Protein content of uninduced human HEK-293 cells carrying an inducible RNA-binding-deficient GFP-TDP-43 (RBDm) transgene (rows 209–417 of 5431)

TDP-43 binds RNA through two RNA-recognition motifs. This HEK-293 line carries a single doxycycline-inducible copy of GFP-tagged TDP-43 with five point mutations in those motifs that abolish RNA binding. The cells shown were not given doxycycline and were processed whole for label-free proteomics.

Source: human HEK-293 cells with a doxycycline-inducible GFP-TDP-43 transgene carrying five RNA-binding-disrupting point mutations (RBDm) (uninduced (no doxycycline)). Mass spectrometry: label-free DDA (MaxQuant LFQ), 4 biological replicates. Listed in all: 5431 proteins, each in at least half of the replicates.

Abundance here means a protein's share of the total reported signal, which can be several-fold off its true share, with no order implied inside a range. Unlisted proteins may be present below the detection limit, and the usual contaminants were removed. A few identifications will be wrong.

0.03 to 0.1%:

| gene name | name |
| --- | --- |
| AARS1 | Alanine--tRNA ligase, cytoplasmic |
| ACAT1 | Acetyl-CoA acetyltransferase, mitochondrial |
| ACO2 | Aconitate hydratase, mitochondrial |
| ACTA1/ACTC1/ACTG2/… | Actin, alpha skeletal muscle |
| AIFM1 | Apoptosis-inducing factor 1, mitochondrial |
| AK2 | Adenylate kinase 2, mitochondrial |
| AKAP12 | A-kinase anchor protein 12 |
| ALDH18A1 | Delta-1-pyrroline-5-carboxylate synthase |
| ANXA2/ANXA2P2 | Annexin A2 |
| ANXA5 | Annexin A5 |
| ANXA6 | Annexin A6 |
| APEX1 | DNA repair nuclease/redox regulator APEX1 |
| ATP2A2 | Sarcoplasmic/endoplasmic reticulum calcium ATPase 2 |
| ATP5PD | ATP synthase peripheral stalk subunit d, mitochondrial |
| BCCIP | BRCA2 and CDKN1A-interacting protein |
| BTF3 | Transcription factor BTF3 |
| CAD | Multifunctional protein CAD |
| CALM3/CALM2/CALM1 | Calmodulin-3 |
| CALU | Calumenin |
| CAPRIN1 | Caprin-1 |
| CBX3 | Chromobox protein homolog 3 |
| CDC5L | Cell division cycle 5-like protein |
| CDK1 | Cyclin-dependent kinase 1 |
| CHD4 | Chromodomain-helicase-DNA-binding protein 4 |
| CKAP4 | Cytoskeleton-associated protein 4 |
| CLIC1 | Chloride intracellular channel protein 1 |
| COX5A | Cytochrome c oxidase subunit 5A, mitochondrial |
| CSDE1 | Cold shock domain-containing protein E1 |
| CSTB | Cystatin-B |
| CTPS1 | CTP synthase 1 |
| DDX1 | ATP-dependent RNA helicase DDX1 |
| DDX3X | ATP-dependent RNA helicase DDX3X |
| DDX46 | Probable ATP-dependent RNA helicase DDX46 |
| DLD | Dihydrolipoyl dehydrogenase, mitochondrial |
| DNAJA1 | DnaJ homolog subfamily A member 1 |
| DNAJC7 | DnaJ homolog subfamily C member 7 |
| DSP | Desmoplakin |
| EEF1D | Elongation factor 1-delta |
| EFTUD2 | 116 kDa U5 small nuclear ribonucleoprotein component |
| EIF2S3/EIF2S3B | Eukaryotic translation initiation factor 2 subunit 3 |
| EIF3B | Eukaryotic translation initiation factor 3 subunit B |
| EIF3C/EIF3CL | Eukaryotic translation initiation factor 3 subunit C |
| EIF3G | Eukaryotic translation initiation factor 3 subunit G |
| EIF3I | Eukaryotic translation initiation factor 3 subunit I |
| EIF3L | Eukaryotic translation initiation factor 3 subunit L |
| EPB41L2 | Band 4.1-like protein 2 |
| ERH | Enhancer of rudimentary homolog |
| EZR | Ezrin |
| FARSB | Phenylalanine--tRNA ligase beta subunit |
| FBL | rRNA 2'-O-methyltransferase fibrillarin |
| FKBP3 | Peptidyl-prolyl cis-trans isomerase FKBP3 |
| FUBP1 | Far upstream element-binding protein 1 |
| FUS | RNA-binding protein FUS |
| GANAB | Neutral alpha-glucosidase AB |
| GART | Trifunctional purine biosynthetic protein adenosine-3 |
| GATD3 | Glutamine amidotransferase-like class 1 domain-containing protein 3, mitochondrial |
| GCN1 | Stalled ribosome sensor GCN1 |
| GLRX3 | Glutaredoxin-3 |
| GSTO1 | Glutathione S-transferase omega-1 |
| H2AZ2/H2AZ1 | Histone H2A.V |
| H2BC17 | Histone H2B type 1-O |
| HDGF | Hepatoma-derived growth factor |
| HDLBP | Vigilin |
| HINT1 | Adenosine 5'-monophosphoramidase HINT1 |
| HMGB1/HMGB1P1 | High mobility group protein B1 |
| HNRNPA0 | Heterogeneous nuclear ribonucleoprotein A0 |
| HNRNPAB | Heterogeneous nuclear ribonucleoprotein A/B |
| HPRT1 | Hypoxanthine-guanine phosphoribosyltransferase |
| HSPH1 | Heat shock protein 105 kDa |
| IARS1 | Isoleucine--tRNA ligase, cytoplasmic |
| IMMT | MICOS complex subunit MIC60 |
| IMPDH2 | Inosine-5'-monophosphate dehydrogenase 2 |
| IPO4 | Importin-4 |
| IQGAP1 | Ras GTPase-activating-like protein IQGAP1 |
| IRS4 | Insulin receptor substrate 4 |
| KHDRBS1 | KH domain-containing, RNA-binding, signal transduction-associated protein 1 |
| KIF5B | Kinesin-1 heavy chain |
| KTN1 | Kinectin |
| LARP1 | La-related protein 1 |
| LARS1 | Leucine--tRNA ligase, cytoplasmic |
| LMNA | Prelamin-A/C |
| LTA4H | Leukotriene A-4 hydrolase |
| LUC7L2 | Putative RNA-binding protein Luc7-like 2 |
| MARCKS | Myristoylated alanine-rich C-kinase substrate |
| MARS1 | Methionine--tRNA ligase, cytoplasmic |
| MAT2A | S-adenosylmethionine synthase isoform type-2 |
| MCM3 | DNA replication licensing factor MCM3 |
| MCM5 | DNA replication licensing factor MCM5 |
| MDH1 | Malate dehydrogenase, cytoplasmic |
| MIF | Macrophage migration inhibitory factor |
| MYL6 | Myosin light polypeptide 6 |
| NACA | Nascent polypeptide-associated complex subunit alpha |
| NOLC1 | Nucleolar and coiled-body phosphoprotein 1 |
| NOP2 | 28S rRNA (cytosine(4447)-C(5))-methyltransferase |
| NOP56 | Nucleolar protein 56 |
| NOP58 | Nucleolar protein 58 |
| NPEPPS | Puromycin-sensitive aminopeptidase |
| NSUN2 | RNA cytosine C(5)-methyltransferase NSUN2 |
| NUCKS1 | Nuclear ubiquitous casein and cyclin-dependent kinase substrate 1 |
| NUDC | Nuclear migration protein nudC |
| NUMA1 | Nuclear mitotic apparatus protein 1 |
| NUTF2 | Nuclear transport factor 2 |
| OAT | Ornithine aminotransferase, mitochondrial |
| OLA1 | Obg-like ATPase 1 |
| PABPC4 | Polyadenylate-binding protein 4 |
| PAICS | Bifunctional phosphoribosylaminoimidazole carboxylase/phosphoribosylaminoimidazole succinocarboxamide synthetase |
| PDCD5 | Programmed cell death protein 5 |
| PDCD6IP | Programmed cell death 6-interacting protein |
| PFAS | Phosphoribosylformylglycinamidine synthase |
| PFKP | ATP-dependent 6-phosphofructokinase, platelet type |
| PGRMC1 | Membrane-associated progesterone receptor component 1 |
| PHB2 | Prohibitin-2 |
| PPIB | Peptidyl-prolyl cis-trans isomerase B |
| PRDX2 | Peroxiredoxin-2 |
| PRKCSH | Glucosidase 2 subunit beta |
| PRPF19 | Pre-mRNA-processing factor 19 |
| PSMA5 | Proteasome subunit alpha type-5 |
| PSMA7 | Proteasome subunit alpha type-7 |
| PSMC1 | 26S proteasome regulatory subunit 4 |
| PSMC2 | 26S proteasome regulatory subunit 7 |
| PSMC3 | 26S proteasome regulatory subunit 6A |
| PSMC4 | 26S proteasome regulatory subunit 6B |
| PSMC5 | 26S proteasome regulatory subunit 8 |
| PSMC6 | 26S proteasome regulatory subunit 10B |
| PSMD11 | 26S proteasome non-ATPase regulatory subunit 11 |
| PSME3 | Proteasome activator complex subunit 3 |
| PTBP1 | Polypyrimidine tract-binding protein 1 |
| QARS1 | Glutamine--tRNA ligase |
| RANBP2 | E3 SUMO-protein ligase RanBP2 |
| RANGAP1 | Ran GTPase-activating protein 1 |
| RARS1 | Arginine--tRNA ligase, cytoplasmic |
| RBBP4 | Histone-binding protein RBBP4 |
| RBMX | RNA-binding motif protein, X chromosome |
| RCN1 | Reticulocalbin-1 |
| RPL10 | Large ribosomal subunit protein uL16 |
| RPL11 | Large ribosomal subunit protein uL5 |
| RPL13 | Large ribosomal subunit protein eL13 |
| RPL15 | Large ribosomal subunit protein eL15 |
| RPL18 | Large ribosomal subunit protein eL18 |
| RPL19 | Large ribosomal subunit protein eL19 |
| RPL24 | Large ribosomal subunit protein eL24 |
| RPL26 | Large ribosomal subunit protein uL24 |
| RPL27 | Large ribosomal subunit protein eL27 |
| RPL27A | Large ribosomal subunit protein uL15 |
| RPL28 | Large ribosomal subunit protein eL28 |
| RPL29 | Large ribosomal subunit protein eL29 |
| RPL8 | Large ribosomal subunit protein uL2 |
| RPL9 | Large ribosomal subunit protein uL6 |
| RPLP1 | Large ribosomal subunit protein P1 |
| RPN1 | Dolichyl-diphosphooligosaccharide--protein glycosyltransferase subunit 1 |
| RPS11 | Small ribosomal subunit protein uS17 |
| RPS14 | Small ribosomal subunit protein uS11 |
| RPS18 | Small ribosomal subunit protein uS13 |
| RPS20 | Small ribosomal subunit protein uS10 |
| RPS21 | Small ribosomal subunit protein eS21 |
| RPS27 | Small ribosomal subunit protein eS27 |
| RPS5 | Small ribosomal subunit protein uS7 |
| RPS6 | Small ribosomal subunit protein eS6 |
| RPS9 | Small ribosomal subunit protein uS4 |
| RTCB | RNA-splicing ligase RtcB homolog |
| RUVBL1 | RuvB-like 1 |
| RUVBL2 | RuvB-like 2 |
| SAFB | Scaffold attachment factor B1 |
| SERBP1 | SERPINE1 mRNA-binding protein 1 |
| SF3A1 | Splicing factor 3A subunit 1 |
| SF3A3 | Splicing factor 3A subunit 3 |
| SF3B1 | Splicing factor 3B subunit 1 |
| SF3B2 | Splicing factor 3B subunit 2 |
| SF3B3 | Splicing factor 3B subunit 3 |
| SFN | 14-3-3 protein sigma |
| SMC1A | Structural maintenance of chromosomes protein 1A |
| SMC2 | Structural maintenance of chromosomes protein 2 |
| SMC3 | Structural maintenance of chromosomes protein 3 |
| SND1 | Staphylococcal nuclease domain-containing protein 1 |
| SNRNP200 | U5 small nuclear ribonucleoprotein 200 kDa helicase |
| SNRNP70 | U1 small nuclear ribonucleoprotein 70 kDa |
| SON | Protein SON |
| SRRM2 | Serine/arginine repetitive matrix protein 2 |
| SRRT | Serrate RNA effector molecule homolog |
| SRSF1 | Serine/arginine-rich splicing factor 1 |
| SRSF2 | Serine/arginine-rich splicing factor 2 |
| SRSF6 | Serine/arginine-rich splicing factor 6 |
| SRSF9 | Serine/arginine-rich splicing factor 9 |
| SSRP1 | FACT complex subunit SSRP1 |
| ST13/ST13P4/ST13P5 | Hsc70-interacting protein |
| STMN1 | Stathmin |
| STRAP | Serine-threonine kinase receptor-associated protein |
| SUB1 | Activated RNA polymerase II transcriptional coactivator p15 |
| SUPT16H | FACT complex subunit SPT16 |
| TAF15 | TATA-binding protein-associated factor 2N |
| TALDO1 | Transaldolase |
| TBCB | Tubulin-folding cofactor B |
| TCOF1 | Treacle protein |
| TOP1 | DNA topoisomerase 1 |
| TOP2A | DNA topoisomerase 2-alpha |
| TPR | Nucleoprotein TPR |
| TRAP1 | Heat shock protein 75 kDa, mitochondrial |
| TUBB2B | Tubulin beta-2B chain |
| TUBB8 | Tubulin beta-8 chain |
| TXN | Thioredoxin |
| TXNDC5 | Thioredoxin domain-containing protein 5 |
| U2AF2 | Splicing factor U2AF 65 kDa subunit |
| UBA2 | SUMO-activating enzyme subunit 2 |
| UBE2N/UBE2NL | Ubiquitin-conjugating enzyme E2 N |
| UQCRC1 | Cytochrome b-c1 complex subunit 1, mitochondrial |
| VARS1 | Valine--tRNA ligase |
| VDAC1 | Non-selective voltage-gated ion channel VDAC1 |
| VDAC2 | Non-selective voltage-gated ion channel VDAC2 |
| YARS1 | Tyrosine--tRNA ligase, cytoplasmic |